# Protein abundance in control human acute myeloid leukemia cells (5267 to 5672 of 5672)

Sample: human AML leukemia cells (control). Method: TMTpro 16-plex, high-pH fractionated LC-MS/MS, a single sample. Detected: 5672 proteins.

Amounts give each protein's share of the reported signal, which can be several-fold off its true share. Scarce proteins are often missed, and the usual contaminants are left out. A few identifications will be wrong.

Uncharacterized protein DKFZp686D1070 (DKFZp686D1070): 11 ppm; von Hippel-Lindau disease tumor suppressor (VHL): 11 ppm; Multivesicular body subunit 12B (B7Z1P9): 11 ppm; Suppressor of cytokine signaling 2 (SOCS2): 11 ppm; PHD finger-like domain-containing protein 5A (PHF5A): 11 ppm; Plexin domain-containing protein 2 (PLXDC2): 11 ppm; Carbohydrate sulfotransferase (Q53FU0): 11 ppm; cDNA FLJ53994, highly similar to CDK5 regulatory subunit-associated protein 1 (B4DI01): 11 ppm.
Adrenocortical dysplasia homolog (Mouse), isoform CRA_a (ACD): 11 ppm; Pro-interleukin-16 (IL16): 11 ppm; Armadillo repeat containing, X-linked 3, isoform CRA_a (ARMCX3): 11 ppm; Selenide, water dikinase 2 (SEPHS2): 11 ppm; Cytoplasmic FMR1-interacting protein 2 (CYFIP2): 11 ppm; SAM and SH3 domain-containing protein 1 (SASH1): 11 ppm; CREB-regulated transcription coactivator 1 (CRTC1): 11 ppm; Myotrophin (MTPN): 11 ppm.
Sorting nexin-4 (SNX4): 11 ppm; Syntaxin-8 (STX8): 11 ppm; Proline-rich protein 12 (PRR12): 11 ppm; Mitochondrial fission regulator 2 (MTFR2): 11 ppm; Zinc finger protein 292 (ZNF292): 11 ppm; Ethanolamine kinase 1 (ETNK1): 11 ppm; CCAAT/enhancer-binding protein gamma (CEBPG): 11 ppm; PGRMC1 protein (PGRMC1): 11 ppm.
Katanin p60 ATPase-containing subunit A-like 1 (KATNAL1): 11 ppm; Uncharacterized protein DKFZp781P1796 (DKFZp781P1796): 11 ppm; Forkhead box protein K2 (FOXK2): 11 ppm; Ribonuclease P protein subunit p38 (RPP38): 11 ppm; Thiopurine S-methyltransferase (pseudoTPMT): 11 ppm; Protein FAM204A (FAM204A): 11 ppm; cDNA FLJ52935, highly similar to CMRF35-like-molecule 1 (B4DQD2): 11 ppm; Mitochondrial elongation factor 1 (DKFZp434F0116): 11 ppm.
Retinoblastoma-like protein 1 (RBL1): 10 ppm; D-aminoacyl-tRNA deacylase 1 (DTD1): 10 ppm; Glucocorticoid modulatory element-binding protein 1 (GMEB1): 10 ppm; Cyclin-dependent kinase 19 (CDK19): 10 ppm; Eukaryotic translation initiation factor 4E transporter (EIF4ENIF1): 10 ppm; Chromodomain-helicase-DNA-binding protein 9 (CHD9): 10 ppm; DNA repair protein complementing XP-A cells (XPA): 10 ppm; Inactive ubiquitin thioesterase OTULINL (OTULINL): 10 ppm.
Vesicle transport through interaction with t-SNAREs homolog 1A (VTI1A): 10 ppm; Transmembrane protein 201 (TMEM201): 10 ppm; Cytosolic endo-beta-N-acetylglucosaminidase (ENGASE): 10 ppm; Baculoviral IAP repeat-containing protein 2 (BIRC2): 10 ppm; Zinc finger protein 430 (ZNF430): 10 ppm; C-X-C chemokine receptor type 4 (CXCR4): 10 ppm; 5-taurinomethyluridine-[tRNA] synthase subunit GTPB3, mitochondrial (GTPBP3): 10 ppm; Transmembrane protein 135 (TMEM135): 10 ppm.
Adenosine 5'-monophosphoramidase HINT3 (HINT3): 10 ppm; CYFIP-related Rac1 interactor A (CYRIA): 10 ppm; Telomerase-binding protein EST1A (SMG6): 10 ppm; Synaptogyrin-1 (SYNGR1): 10 ppm; NADPH:adrenodoxin oxidoreductase, mitochondrial (B4DDI9): 10 ppm; Dr1-associated corepressor (DRAP1): 10 ppm; Histone-lysine N-methyltransferase, H3 lysine-79 specific (DOT1L): 10 ppm; ER membrane protein complex subunit 10 (EMC10): 10 ppm.
Anaphase-promoting complex subunit 2 (ANAPC2): 10 ppm; Cysteine-rich protein 1 (CRIP1): 10 ppm; Probable splicing factor YJU2B (YJU2B): 10 ppm; Tumor necrosis factor alpha-induced protein 8-like protein 2 (TNFAIP8L2): 9.9 ppm; UDP-glucuronic acid decarboxylase 1 (A8K3Q3): 9.9 ppm; 60S ribosomal protein L22-like 1 (RPL22L1): 9.9 ppm; Huntingtin-interacting protein 1-related protein (HIP1R): 9.9 ppm; Small kinetochore-associated protein (KNSTRN): 9.9 ppm.
Glycogen phosphorylase, brain form (PYGB): 9.8 ppm; Adaptor-related protein complex 1, sigma 2 subunit, isoform CRA_d (AP1S2): 9.8 ppm; CASP2 and RIPK1 domain containing adaptor with death domain (CRADD): 9.7 ppm; Mammalian ependymin-related protein 1 (MERP1): 9.7 ppm; Transcription termination factor 3, mitochondrial (MTERF3): 9.7 ppm; Ankyrin repeat and LEM domain-containing protein 1 (ANKLE1): 9.7 ppm; Nuclear transcription factor Y subunit beta (NFYB): 9.7 ppm; Deoxycytidylate deaminase (DCTD): 9.6 ppm.
Alpha-mannosidase 2C1 (MAN2C1): 9.6 ppm; cGMP-inhibited 3',5'-cyclic phosphodiesterase 3B (PDE3B): 9.6 ppm; Prohibitin 1 (PHB1): 9.6 ppm; ATP-dependent DNA helicase (RECQL5): 9.6 ppm; Hypoxia up-regulated protein 1 (HYOU1): 9.6 ppm; Branched-chain alpha-ketoacid dehydrogenase kinase (BCKDK): 9.5 ppm; DNA-binding protein inhibitor ID-1 (ID1): 9.5 ppm; Phosphoglycerate kinase (A0A140VJR3): 9.4 ppm.
cDNA, FLJ96792, highly similar to Homo sapiens calmodulin 2 (phosphorylase kinase, delta) (CALM2), mRNA (B2RDW0): 9.3 ppm; Nuclear factor 1 (NFIX): 9.3 ppm; Receptor expression-enhancing protein 4 (REEP4): 9.3 ppm; Haloacid dehalogenase-like hydrolase domain-containing protein 3 (HDHD3): 9.2 ppm; Protein SPT2 homolog (B4E223): 9.2 ppm; Kelch repeat and BTB domain-containing protein 8 (KBTBD8): 9.2 ppm; Zinc finger protein 512 (ZNF512): 9.2 ppm; Dedicator of cytokinesis protein 9 (DOCK9): 9.2 ppm.
Endothelin-converting enzyme 1 (ECE1): 9.2 ppm; Carbonyl reductase [NADPH] 3 (CBR3): 9.2 ppm; Cyclin-dependent kinase 2-associated protein 1 (CDK2AP1): 9.2 ppm; cDNA FLJ37317 fis, clone BRAMY2017455, highly similar to Homo sapiens ATP-binding cassette protein M-ABC1 mRNA (Q8N1X3): 9.1 ppm; Medium-chain acyl-CoA ligase ACSF2, mitochondrial (ACSF2): 9.1 ppm; Tetratricopeptide repeat protein 17 (TTC17): 9.1 ppm; Probable peptide chain release factor C12orf65, mitochondrial (C12orf65): 9 ppm; MAX-like protein X, isoform CRA_b (MLX): 9 ppm.
cDNA FLJ54646 (B4DQH3): 9 ppm; Glycosaminoglycan xylosylkinase (FAM20B): 9 ppm; N-acylneuraminate-9-phosphatase (NANP): 9 ppm; Ribonuclease H1 (RNASEH1): 9 ppm; Protein kinase (pk): 9 ppm; Roquin-1 (RC3H1): 8.9 ppm; Transmembrane protein 192 (TMEM192): 8.9 ppm; Zinc finger CCCH domain-containing protein 13 (ZC3H13): 8.9 ppm.
Exocyst complex component (EXOC6): 8.8 ppm; Ensconsin (MAP7): 8.8 ppm; Tyrosine-protein kinase ABL1 (ABL1): 8.8 ppm; CUGBP Elav-like family member 1 (CELF1): 8.8 ppm; FGFR1 oncogene partner 2 (FGFR1OP2): 8.8 ppm; Carbohydrate sulfotransferase 11 (CHST11): 8.8 ppm; Cytospin-A (CYTSA): 8.7 ppm; Trafficking protein particle complex 6B, isoform CRA_a (TRAPPC6B): 8.7 ppm.
Disco-interacting protein 2 homolog A (DIP2A): 8.6 ppm; Protein-S-isoprenylcysteine O-methyltransferase (ICMT): 8.6 ppm; Transmembrane protein 141 (TMEM141): 8.6 ppm; Calcium-transporting ATPase (A8K8U3): 8.6 ppm; DNA replication ATP-dependent helicase/nuclease DNA2 (DNA2): 8.6 ppm; RNA-binding protein 4B (RBM4B): 8.6 ppm; TCF3 (E2A) fusion partner (In childhood Leukemia), isoform CRA_c (TFPT): 8.5 ppm; Phosphatidylinositol-4-phosphate 3-kinase, catalytic subunit type 2 alpha (PIK3C2A): 8.5 ppm.
Kinesin light chain 2 (KLC2): 8.4 ppm; Anaphase-promoting complex subunit 10 (ANAPC10): 8.4 ppm; SH2B adapter protein 2 (SH2B2): 8.4 ppm; E3 ubiquitin-protein ligase Topors (A0A0F6QNT9): 8.4 ppm; BMP-2-inducible protein kinase (BMP2K): 8.4 ppm; Histone deacetylase 8 (HDAC8): 8.4 ppm; Syntaxin-6 (STX6): 8.4 ppm; Interleukin-1 receptor-associated kinase 1 (IRAK1): 8.3 ppm.
UACA protein (UACA): 8.3 ppm; Poly(A) RNA polymerase GLD2 (TENT2): 8.3 ppm; Protein S100-A4 (S100A4): 8.3 ppm; Forkhead box protein K1 (FOXK1): 8.3 ppm; Interferon-induced helicase C domain-containing protein 1 (IFIH1): 8.2 ppm; CCR4-NOT transcription complex subunit 6 (CNOT6): 8.2 ppm; Tripartite motif-containing protein 26 (TRIM26): 8.1 ppm; Ubiquitin carboxyl-terminal hydrolase 9Y (USP9Y): 8.1 ppm.
Spindlin-4 (SPIN4): 8.1 ppm; Ankyrin repeat domain-containing protein 54 (ANKRD54): 8.1 ppm; Ras and Rab interactor 1 isoform 2 (RIN1): 8 ppm; Splicing factor 1 (B4DX42): 8 ppm; Transcription initiation factor IIA subunit 1 (GTF2A1): 8 ppm; MICOS complex subunit MIC26 (APOO): 7.9 ppm; Superoxide dismutase copper chaperone (CCS): 7.9 ppm; Mitochondrial assembly of ribosomal large subunit protein 1 (MALSU1): 7.9 ppm.
Fe2OG dioxygenase domain-containing protein (FLJ22222): 7.9 ppm; Mediator of RNA polymerase II transcription subunit 15 (MED15): 7.9 ppm; Mitochondrial fission process protein 1 (MTP18): 7.9 ppm; Protein CLEC16A (CLEC16A): 7.8 ppm; TELO2-interacting protein 2 (TTI2): 7.8 ppm; UPF0488 protein C8orf33 (C8orf33): 7.8 ppm; FAD-linked sulfhydryl oxidase ALR (GFER): 7.7 ppm; 3'-5' exoribonuclease HELZ2 (HELZ2): 7.7 ppm.
Serine/threonine-protein kinase Nek1 (NEK1): 7.7 ppm; Actin-related protein 3B (ACTR3B): 7.7 ppm; Interferon regulatory factor 9 (IRF9): 7.7 ppm; Leucine-rich repeat serine/threonine-protein kinase 1 (LRRK1): 7.6 ppm; Endogenous retrovirus group K3 member 1 (ERVK3-1): 7.5 ppm; Desumoylating isopeptidase 1 (DESI1): 7.5 ppm; Testis tissue sperm-binding protein Li 48e (TMED3): 7.5 ppm; Epimerase family protein SDR39U1 (SDR39U1): 7.5 ppm.
Beta-actin (A1E282): 7.5 ppm; cDNA FLJ53002, highly similar to Stromal membrane-associated protein 1 (B4E0I1): 7.5 ppm; Protein phosphatase 1 regulatory subunit 14B (PPP1R14B): 7.4 ppm; Myelin basic protein (MBP): 7.4 ppm; Uncharacterized protein DKFZp781A0677 (DKFZp781A0677): 7.4 ppm; Synaptopodin-2 (SYNPO2): 7.4 ppm; RBR-type E3 ubiquitin transferase (Q59HA2): 7.4 ppm; Protein Mpv17 (MPV17): 7.4 ppm.
Alpha-mannosidase 2x (MAN2A2): 7.4 ppm; cDNA FLJ54003, highly similar to Tudor and KH domain-containing protein (B4DJ68): 7.3 ppm; UPF0690 protein C1orf52 (C1orf52): 7.3 ppm; Epididymis secretory sperm binding protein (A0A384NPL4): 7.3 ppm; Torsin-4A (TOR4A): 7.3 ppm; Krueppel-related zinc finger protein SBZF5 (Q9HD72): 7.3 ppm; F-box/LRR-repeat protein 20 (FBXL20): 7.2 ppm; INO80 complex subunit E (INO80E): 7.2 ppm.
Vacuolar fusion protein MON1 homolog B (MON1B): 7.2 ppm; cDNA FLJ58042, highly similar to Protein NipSnap1 (B4DQI7): 7.2 ppm; COMM domain-containing protein 2 (COMMD2): 7.2 ppm; Inhibitor of growth protein 1 (ING1): 7.2 ppm; U2 small nuclear ribonucleoprotein auxiliary factor 35 kDa subunit-related protein 2 (ZRSR2): 7.2 ppm; Cyclin-dependent kinase inhibitor isoform (Q96LE1): 7.2 ppm; cDNA FLJ10506 fis, clone NT2RP2000510 (Q9NVU3): 7.2 ppm; Cytosolic iron-sulfur assembly component 2B (CIAO2B): 7.1 ppm.
Beta-2-syntrophin (SNTB2): 7 ppm; NADH dehydrogenase [ubiquinone] 1 alpha subcomplex assembly factor 3 (NDUFAF3): 7 ppm; Mth938 domain-containing protein (AAMDC): 7 ppm; Heterogeneous nuclear ribonucleoprotein L (HNRNPL): 7 ppm; cDNA FLJ60152, highly similar to Zinc finger protein 295 (B4DTN6): 7 ppm; Polyglutamine binding protein 1 isoform 1 (PQBP1): 6.9 ppm; ATP synthase subunit beta, mitochondrial (ATP5F1B): 6.9 ppm; Annexin-2 receptor (ANXA2R): 6.9 ppm.
Sterol O-acyltransferase 1 (SOAT1): 6.9 ppm; Actin maturation protease (ACTMAP): 6.9 ppm; Tripartite motif-containing 14, isoform CRA_c (TRIM14): 6.9 ppm; cDNA, FLJ93169, highly similar to Homo sapiens GPAA1P anchor attachment protein 1 homolog (yeast) (GPAA1), mRNA (B2R6X8): 6.8 ppm; Protein THEM6 (THEM6): 6.8 ppm; CD59 glycoprotein (CD59): 6.8 ppm; Ubiquitin-like protein 5 (UBL5): 6.8 ppm; NF-kappa-B inhibitor beta (NFKBIB): 6.7 ppm.
Probable E3 ubiquitin-protein ligase HECTD4 (HECTD4): 6.7 ppm; Tyrosine-protein kinase (MATK): 6.6 ppm; 39S ribosomal protein L17, mitochondrial (MRPL17): 6.6 ppm; Cell division control protein 45 homolog (CDC45): 6.6 ppm; MICOS complex subunit MIC13 (MICOS13): 6.6 ppm; Multiple coagulation factor deficiency protein 2 (MCFD2): 6.5 ppm; Protein PEAK3 (PEAK3): 6.5 ppm; Protein NDRG1 (TRG14): 6.5 ppm.
RISC-loading complex subunit TARBP2 (TARBP2): 6.5 ppm; Transcription factor CP2-like protein 1 (TFCP2L1): 6.5 ppm; Zinc finger protein 316 (ZNF316): 6.5 ppm; cDNA FLJ43389 fis, clone OCBBF2007068, highly similar to Ankyrin repeat domain-containing protein 52 (B3KWN0): 6.5 ppm; GDP-Man:Man(3)GlcNAc(2)-PP-Dol alpha-1,2-mannosyltransferase (ALG11): 6.5 ppm; Mitochondrial import receptor subunit TOM20 homolog (TOMM20): 6.4 ppm; EARP and GARP complex-interacting protein 1 (EIPR1): 6.4 ppm; Dystroglycan 1 (DAG1): 6.4 ppm.
Ribosomal protein S6 kinase beta-2 (RPS6KB2): 6.4 ppm; Leucine-rich repeat-containing protein 41 (LRRC41): 6.4 ppm; HBS1-like protein (HBS1L): 6.4 ppm; 1-acyl-sn-glycerol-3-phosphate acyltransferase (Q71VH6): 6.3 ppm; Histone-lysine N-methyltransferase NSD2 (NSD2): 6.3 ppm; cDNA FLJ76883, highly similar to Homo sapiens FKSG44 gene (FKSG44), mRNA (A8K6L3): 6.3 ppm; L-serine ammonia-lyase (SDSL): 6.3 ppm; Intercellular adhesion molecule 3 (ICAM3): 6.3 ppm.
Taperin (TPRN): 6.3 ppm; tRNA (adenine(58)-N(1))-methyltransferase, mitochondrial (TRMT61B): 6.2 ppm; Acetyl-coenzyme A synthetase (ACSS2): 6.2 ppm; Bromodomain containing 1, isoform CRA_b (BRD1): 6.2 ppm; Protein CBFA2T3 (CBFA2T3): 6.2 ppm; Uncharacterized protein C9orf40 (C9orf40): 6.2 ppm; Terminal uridylyltransferase 4 (TUT4): 6.2 ppm; V-type proton ATPase subunit G (ATP6V1G1): 6.2 ppm.
Protein zer-1 homolog (ZER1): 6.1 ppm; Alternative protein CHTF8 (CHTF8): 6.1 ppm; Palmitoyltransferase (A8KA01): 6.1 ppm; Interleukin-17 receptor A (IL17RA): 6 ppm; Transcription factor E2F8 (E2F8): 6 ppm; TANK protein (TANK): 6 ppm; DNA oxidative demethylase ALKBH2 (ALKBH2): 6 ppm; Ragulator complex protein LAMTOR4 (LAMTOR4): 6 ppm.
cDNA FLJ12419 fis, clone MAMMA1003047, highly similar to Protein inhibitor of activated STAT protein 4 (B3KMR4): 6 ppm; Zinc finger and BTB domain-containing protein 34 (ZBTB34): 5.9 ppm; Tubulin alpha chain (TUBA8): 5.9 ppm; GPN-loop GTPase 1 (GPN1): 5.9 ppm; Transcription elongation factor (TCEA2): 5.9 ppm; Sentrin-specific protease 1 (SENP1): 5.9 ppm; E3 ubiquitin-protein ligase RNF170 (RNF170): 5.8 ppm; cDNA FLJ54385, highly similar to ETS domain-containing transcription factor ERF (B7Z6N1): 5.8 ppm.
DNA dC->dU-editing enzyme APOBEC-3B (APOBEC3B): 5.8 ppm; Dual-specificity protein kinase CLK2 (CLK2): 5.8 ppm; GRB10-interacting GYF protein 1 (GIGYF1): 5.8 ppm; Bone marrow stromal antigen 2 (BST2): 5.8 ppm; Actin-related protein 3 (Q59FV6): 5.8 ppm; ER membrane protein complex subunit 3 (EMC3): 5.7 ppm; Protein arginine N-methyltransferase 9 (PRMT9): 5.7 ppm; Sorting nexin-20 (SNX20): 5.7 ppm.
DNA polymerase subunit gamma-1 (E5KNW2): 5.7 ppm; Trafficking protein particle complex subunit 1 (TRAPPC1): 5.7 ppm; cDNA FLJ77959, highly similar to Homo sapiens protein kinase, cAMP-dependent, regulatory, type I, beta (PRKAR1B), mRNA (A8K099): 5.7 ppm; D-dopachrome tautomerase 3 (DDT3): 5.6 ppm; UPF0688 protein C1orf174 (C1orf174): 5.6 ppm; Peroxisomal membrane protein PEX13 (PEX13): 5.6 ppm; Vesicle-associated membrane protein 3 (VAMP3): 5.6 ppm; Histone deacetylase 5 (HDAC5): 5.6 ppm.
Replication protein A 32 kDa subunit (RPA2): 5.6 ppm; Zinc finger protein 574 (ZNF574): 5.5 ppm; Solute carrier family 2, facilitated glucose transporter member 9 (SLC2A9): 5.5 ppm; Histone-lysine N-methyltransferase (KMT2A): 5.5 ppm; 60S ribosomal protein L26-like 1 (RPL26L1): 5.5 ppm; Protein Daple (CCDC88C): 5.5 ppm; Pre-rRNA-processing protein TSR2 homolog (TSR2): 5.5 ppm; Low affinity immunoglobulin gamma Fc region receptor II-c (FCGR2C): 5.5 ppm.
Proton-activated chloride channel (PACC1): 5.4 ppm; cDNA FLJ14807 fis, clone NT2RP4001760, weakly similar to PUTATIVE RHO/RAC GUANINE NUCLEOTIDE EXCHANGE FACTOR (Q96SJ9): 5.4 ppm; Serine/threonine-protein kinase ULK3 (ULK3): 5.4 ppm; Transmembrane and coiled-coil domain-containing protein 6 (TMCO6): 5.4 ppm; Cyclin-dependent kinase 5 (CDK5): 5.3 ppm; TLR adapter interacting with SLC15A4 on the lysosome (TASL): 5.3 ppm; Geranylgeranyl transferase type-1 subunit beta (PGGT1B): 5.3 ppm; Serine/threonine-protein kinase greatwall (MASTL): 5.2 ppm.
GC-rich promoter binding protein 1, isoform CRA_c (GPBP1): 5.2 ppm; Pygopus homolog 2 (Drosophila), isoform CRA_a (PYGO2): 5.2 ppm; StAR-related lipid transfer protein 3 (STARD3): 5.1 ppm; Cyclin-dependent kinase 2-interacting protein (CINP): 5.1 ppm; NEDD4-binding protein 2-like 1 (N4BP2L1): 5 ppm; 60 kDa heat shock protein, mitochondrial (B7Z4F6): 5 ppm; Proline-serine-threonine phosphatase-interacting protein 2 (PSTPIP2): 5 ppm; Nonsense-mediated mRNA decay factor SMG9 (FLJ12886): 4.9 ppm.
Cytochrome c oxidase assembly factor 7 (COA7): 4.9 ppm; [Pyruvate dehydrogenase (acetyl-transferring)] kinase isozyme 1, mitochondrial (PDK1): 4.9 ppm; Uncharacterized protein KIAA0513 (KIAA0513): 4.8 ppm; Ski oncogene (SKI): 4.8 ppm; B-cell CLL/lymphoma 7 protein family member C (BCL7C): 4.8 ppm; Ras-related protein Rab-22A (RAB22A): 4.8 ppm; Non-structural maintenance of chromosomes element 1 homolog (B2RDU2): 4.8 ppm; DNA-directed RNA polymerase II subunit RPB9 (POLR2I): 4.8 ppm.
Pantothenate kinase 2, mitochondrial (PANK2): 4.8 ppm; Biogenesis of lysosome-related organelles complex 1 subunit 4 (BLOC1S4): 4.7 ppm; EEF1A lysine methyltransferase 2 (EEF1AKMT2): 4.7 ppm; Zinc finger protein 143 (ZNF143): 4.7 ppm; Autophagy-related protein 101 (ATG101): 4.7 ppm; Septin-5 (Q59GE1): 4.7 ppm; GDP-fucose protein O-fucosyltransferase 2 (A8K3W7): 4.7 ppm; Biogenesis of lysosome-related organelles complex 1 subunit 6 (BLOC1S6): 4.7 ppm.
Transmembrane protein 120B (TMEM120B): 4.7 ppm; Phospholipid-transporting ATPase (ATP8B4): 4.6 ppm; Double-stranded RNA-specific adenosine deaminase (ADAR): 4.6 ppm; Zinc finger MYM-type protein 6 (ZMYM6): 4.5 ppm; Pleckstrin homology-like domain family A member 3 (PHLDA3): 4.5 ppm; Zinc transporter ZIP11 (SLC39A11): 4.5 ppm; Leukocyte receptor cluster member 9 (LENG9): 4.5 ppm; Cyclin-dependent kinases regulatory subunit (CKS1B): 4.5 ppm.
P2X purinoceptor (B7Z6W8): 4.5 ppm; Glutathione S-transferase 3, mitochondrial (MGST3): 4.4 ppm; Prostaglandin F2 receptor negative regulator (PTGFRN): 4.4 ppm; Transcription factor IIIA (GTF3A): 4.4 ppm; UPF0598 protein C8orf82 (C8orf82): 4.4 ppm; Isobutyryl-CoA dehydrogenase, mitochondrial (ACAD8): 4.4 ppm; cDNA FLJ57654, highly similar to Zinc finger protein 307 (B7Z7H3): 4.4 ppm; Coiled-coil domain-containing protein 115 (CCDC115): 4.4 ppm.
Protein tyrosine phosphatase type IVA, member 1, isoform CRA_a (PTP4A1): 4.3 ppm; BLOC-1-related complex subunit 5 (BORCS5): 4.3 ppm; CDP-diacylglycerol--glycerol-3-phosphate 3-phosphatidyltransferase, mitochondrial (PGS1): 4.2 ppm; WD repeat and coiled-coil-containing protein (WDCP): 4.2 ppm; Sialate O-acetylesterase (SIAE): 4.2 ppm; Protein YIF1 (YIF1B): 4.2 ppm; GRIP and coiled-coil domain containing 1 (GCC1): 4.2 ppm; Leukocyte antigen CD37 (CD37): 4.1 ppm.
Prenylcysteine oxidase 1-like (PCYOX1L): 4 ppm; Ceramide synthase 5 (CERS5): 4 ppm; cDNA FLJ25357 fis, clone TST01690 (Q96LN2): 4 ppm; Lymphocyte-specific protein 1 (LSP1): 4 ppm; Guanine nucleotide exchange factor MSS4 (RABIF): 4 ppm; FHL3 protein (FHL3): 4 ppm; EH domain binding protein 1, isoform CRA_a (EHBP1): 3.9 ppm; Eukaryotic translation initiation factor 4 gamma 2 (EIF4G2): 3.9 ppm.
Mannosyl-oligosaccharide 1,2-alpha-mannosidase IB (MAN1A2): 3.9 ppm; Man(5)GlcNAc(2)-PP-dolichol translocation protein RFT1 (RFT1): 3.8 ppm; Large ribosomal subunit protein bL33m (MRPL33): 3.8 ppm; Retrotransposon Gag-like protein 8A (RTL8A): 3.8 ppm; cDNA FLJ56624, highly similar to Histone deacetylase 6 (B4DZN1): 3.7 ppm; E3 ubiquitin-protein ligase AMFR (AMFR): 3.7 ppm; Putative RNA polymerase II subunit B1 CTD phosphatase RPAP2 (RPAP2): 3.7 ppm; cDNA FLJ75170, highly similar to Homo sapiens synaptotagmin-like 1, mRNA (A8KAH3): 3.7 ppm.
Syntaxin-10 (STX10): 3.7 ppm; Phosphatidate cytidylyltransferase, mitochondrial (TAMM41): 3.6 ppm; Putative ribosome-binding factor A, mitochondrial (RBFA): 3.6 ppm; Coiled-coil-helix-coiled-coil-helix domain-containing protein 7 (CHCHD7): 3.6 ppm; Coiled-coil domain-containing protein 90B, mitochondrial (CCDC90B): 3.5 ppm; Charged multivesicular body protein 2a (CHMP2A): 3.5 ppm; Coiled-coil domain-containing protein R3HCC1L (R3HCC1L): 3.5 ppm; Centrosomal protein of 41 kDa (CEP41): 3.5 ppm.
Protein disulfide-isomerase (CRELD1): 3.5 ppm; Reduced folate transporter (SLC19A1): 3.4 ppm; cDNA FLJ78318, highly similar to Homo sapiens sestrin 1 (SESN1), mRNA (A8K292): 3.4 ppm; Inositol polyphosphate-4-phosphatase type I A (INPP4A): 3.4 ppm; Catechol O-methyltransferase (COMT): 3.4 ppm; Nuclear distribution protein nudE-like 1 (B4DS41): 3.4 ppm; Tight junction protein 2 (Zona occludens 2), isoform CRA_c (TJP2): 3.4 ppm; cDNA FLJ57941, highly similar to Nucleoside diphosphate-linked moiety X motif16 (B4DIZ6): 3.3 ppm.
Thiamin pyrophosphokinase 1 (TPK1): 3.3 ppm; Amyloid-beta A4 precursor protein-binding family A member 3 (APBA3): 3.3 ppm; PDZ domain-containing protein GIPC3 (GIPC3): 3.2 ppm; Up-regulated in lung cancer 5 (URLC5): 3.2 ppm; Cytochrome c oxidase subunit 1 (COX1): 3.2 ppm; Ubiquitinyl hydrolase 1 (TNFAIP3): 3.1 ppm; ADP/ATP translocase (A8K787): 3.1 ppm; Protein PPP4R3C (PPP4R3C): 3.1 ppm.
FLJ00186 protein (RASSF5): 3 ppm; BTB/POZ domain-containing protein KCTD5 (KCTD5): 2.9 ppm; Oligonucleotide/oligosaccharide-binding fold containing 2B, isoform CRA_b (OBFC2B): 2.9 ppm; Mitochondrial translational release factor 1, isoform CRA_a (MTRF1): 2.9 ppm; snRNA-activating protein complex subunit 4 (SNAPC4): 2.9 ppm; Aldo-keto reductase family 1 member C2 (AKR1C2): 2.9 ppm; Coenzyme Q6 homolog, monooxygenase (Yeast), isoform CRA_a (COQ6): 2.9 ppm; Major facilitator superfamily domain-containing protein 1 (MFSD1): 2.9 ppm.
Solute carrier family 35 member B1 (SLC35B1): 2.9 ppm; Galectin-9C (LGALS9C): 2.9 ppm; Serine incorporator 1 (SERINC1): 2.8 ppm; Mediator of RNA polymerase II transcription subunit 25 (MED25): 2.8 ppm; Metalloproteinase inhibitor 3 (TIMP3): 2.7 ppm; Calcium binding protein P22, isoform CRA_a (CHP): 2.7 ppm; Protein cholesin (CHLSN): 2.6 ppm; RUS family member 1 (RUSF1): 2.6 ppm.
Cell adhesion molecule 1 isoform D (CADM1): 2.6 ppm; Homeobox protein Hox-A13 (HOXA13): 2.5 ppm; Tubulin beta-2B chain (TUBB2B): 2.5 ppm; cDNA FLJ57046, highly similar to Lysosomal alpha-glucosidase (B7Z5V6): 2.4 ppm; MLL/GAS7 fusion protein (MLL/GAS7): 2.3 ppm; sn-1-specific diacylglycerol lipase ABHD11 (ABHD11): 2.3 ppm; Caspase-9 (CASP9): 2.3 ppm; MTMR1 protein (MTMR1): 2.3 ppm.
Protein phosphatase EYA3 (EYA3): 2.3 ppm; Beta-glucuronidase (GUSB): 2.3 ppm; E3 ubiquitin-protein ligase CBL (CBL): 2.2 ppm; cDNA, FLJ94391, highly similar to Homo sapiens serine (or cysteine) proteinase inhibitor, clade B (ovalbumin), member 8 (SERPINB8), mRNA (B2R9H3): 2.2 ppm; cDNA FLJ16146 fis, clone BRAMY2040159, highly similar to Homo sapiens MRIP-1 mRNA (Q6ZNF7): 2.1 ppm; Centrosomal protein of 120 kDa (CEP120): 2.1 ppm; BRISC and BRCA1-A complex member 1 (BABAM1): 2 ppm; Lysine-specific demethylase PHF2 (PHF2): 2 ppm.
HIG1 domain family, member 2A, isoform CRA_a (HIGD2A): 2 ppm; Protein SLX4IP (SLX4IP): 2 ppm; Signal-induced proliferation-associated protein 1 (SIPA1): 1.9 ppm; Large ribosomal subunit protein mL54 (MRPL54): 1.8 ppm; Non-specific serine/threonine protein kinase (KSR1): 1.8 ppm; Mitogen-activated protein kinase (MAPK7): 1.6 ppm.